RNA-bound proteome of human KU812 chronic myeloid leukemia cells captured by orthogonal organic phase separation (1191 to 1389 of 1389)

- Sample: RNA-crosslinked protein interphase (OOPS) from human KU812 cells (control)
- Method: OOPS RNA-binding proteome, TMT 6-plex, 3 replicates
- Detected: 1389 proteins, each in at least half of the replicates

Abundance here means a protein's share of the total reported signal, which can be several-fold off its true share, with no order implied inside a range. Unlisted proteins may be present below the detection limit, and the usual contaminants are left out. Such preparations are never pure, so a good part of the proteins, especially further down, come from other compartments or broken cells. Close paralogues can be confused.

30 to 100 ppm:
gene,annotated_in
ABT1,nucleus and nucleolus
ACTR1A,
ADK,
ADRM1,
ANKHD1,
APOBEC3C,nucleus and cytoplasm
ARHGEF2,
ATAD2,nucleus
ATP5F1C,mitochondrion
CAND1,cytoplasm and nucleus
CCDC77,
CD58,cell membrane
CDC34,cytoplasm and nucleus
CDK5RAP3,endoplasmic reticulum and cytoplasm
CDKAL1,endoplasmic reticulum
CENPB,nucleus and chromosome
CEP72,
CHD4,
CIT,cytoplasm
CKMT2,mitochondrion
CLTC,
COA7,mitochondrion
CTSB,
DCTPP1,mitochondrion and nucleus
DDX42,cytoplasm and nucleus
DDX50,nucleus and nucleolus
DLGAP5,nucleus and cytoplasm
DLST,mitochondrion and nucleus
DNAJB1,cytoplasm and nucleus
DOHH,
DPP3,
DR1,nucleus
DTYMK,
E9PLD3,
EEF1E1-BLOC1S5,
EIF3E,
EIF3K,nucleus and cytoplasm
F8W031,
FARSA,
FHL3,nucleus and cytoplasm
FLT4,
GCN1,cytoplasm
GET3,cytoplasm and endoplasmic reticulum
GIGYF2,
GLUL,
GOT1,cytoplasm
GSE1,
GTF2I,
HGH1,
HIBADH,mitochondrion
HMGCL,mitochondrion and peroxisome
HNRNPLL,
HSD17B10,mitochondrion
HSPA4,cytoplasm
JUP,cell junction and adherens junction
MAGEB1,
MAP1A,
MAT2B,
MRE11,nucleus and chromosome
MRM1,mitochondrion
MRPL44,mitochondrion
MRPL46,mitochondrion
MRPL50,mitochondrion
MRPS26,mitochondrion
MYL9,cytoplasm and cytoskeleton
NCALD,
NCOA4,cytoplasmic vesicle and autophagosome
NDC80,nucleus and chromosome
NDUFA2,mitochondrion
NDUFS8,mitochondrion
NOP9,
NPEPPS,
NTHL1,nucleus and mitochondrion
NUDCD2,chromosome and centromere
P4HA1,endoplasmic reticulum
PCK2,mitochondrion
PELP1,nucleus and nucleolus
PHB2,mitochondrion and cytoplasm
PICALM,cell membrane and membrane
PML,nucleus and nucleoplasm
POLR1G,nucleus and nucleolus
POLR2E,
PPIE,nucleus
PPME1,
PPP1CA,cytoplasm and nucleus
PRAME,
PRMT5,cytoplasm and nucleus
PSMD13,
PSMD4,
PYCR1,
RCSD1,
RPL38,cytoplasm
RPS28,cytoplasm and cytosol
RRP36,nucleus and nucleolus
SARS2,
SCAF8,nucleus
SEPTIN9,cytoplasm and cytoskeleton
SFSWAP,nucleus
SH3GL1,cytoplasm and early endosome membrane
SLC25A6,mitochondrion and membrane
SLC4A1AP,
SMARCA4,nucleus
SMC3,nucleus and chromosome
SPTBN1,cytoplasm and cytoskeleton
SSX1,cytoplasm and cytoskeleton
STOML2,cell membrane and mitochondrion
STX12,endosome membrane and Golgi
SUCLG2,mitochondrion
TMUB1,membrane and postsynaptic cell membrane
TRAFD1,
TRAP1,mitochondrion
TRIR,
TSG101,
TSN,cytoplasm and nucleus
TUBAL3,cytoplasm and cytoskeleton
TUBB2A,cytoplasm and cytoskeleton
TUBB4A,cytoplasm and cytoskeleton
UBE2N,nucleus and cytoplasm
UTP18,nucleus and nucleolus
VARS1,
WBP11,nucleus and cytoplasm
WDR33,nucleus
YRDC,cytoplasm and mitochondrion
ZC3H8,nucleus
ZPR1,nucleus and nucleolus

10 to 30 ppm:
symbol,annotated_in
AARSD1,cytoplasm
ACTR3,cytoplasm and cytoskeleton
ADSS2,cytoplasm and mitochondrion
AGPS,peroxisome
AHSA1,cytoplasm and cytosol
AKAP9,
ARHGAP1,cytoplasm
ATP6V1A,cytoplasm and cytosol
BAZ2A,
CD2BP2,cytoplasm and nucleus
CDC5L,nucleus and cytoplasm
CIZ1,
CLIC2,cytoplasm and membrane
CST4,secreted
CSTF2T,nucleus
CTBP1,
EIF3M,cytoplasm
ESS2,nucleus
ETF1,
FAM234A,membrane
FDFT1,
GLS,
GOLIM4,Golgi and endosome membrane
GORASP2,Golgi and endoplasmic reticulum
HADHA,
HNRNPUL1,
IARS1,
LSM1,cytoplasm and p-body
MAGOH,nucleus and cytoplasm
MAP1S,nucleus and cytoplasm
MAP2K2,cytoplasm and membrane
MPST,
MRPL39,mitochondrion
MTHFD2,mitochondrion
NAXE,mitochondrion and secreted
NOC4L,nucleus and nucleolus
NOP53,nucleus and nucleolus
NSUN6,cytoplasm
NTMT1,nucleus
NUDT21,nucleus and cytoplasm
PCNT,
PKLR,
PLEC,cytoplasm and cytoskeleton
PPP2CB,cytoplasm and nucleus
PROCR,membrane
PTPN1,endoplasmic reticulum
PUS7,nucleus
RBM15B,nucleus and nucleoplasm
RBM45,cytoplasm and nucleus
RCC1,nucleus and chromosome
RPA3,
SAE1,nucleus
SCAF1,nucleus
SERPINB6,cytoplasm
SF3B4,
SH3GLB1,cytoplasm and Golgi
SPICE1,cytoplasm and cytoskeleton
SQSTM1,cytoplasmic vesicle and autophagosome
SRPRB,endoplasmic reticulum
STXBP2,
SUGT1,cytoplasm and nucleus
TARBP2,
TEX10,nucleus and nucleoplasm
TFB1M,mitochondrion
TGM2,cytoplasm and cytosol
TRNT1,mitochondrion and cytoplasm
TUBG1,cytoplasm and cytoskeleton
UNC45A,
UPF3B,nucleus and cytoplasm
USP5,cytoplasm and stress granule
YARS2,mitochondrion

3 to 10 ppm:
- CALB1
- SMS
- TNRC6B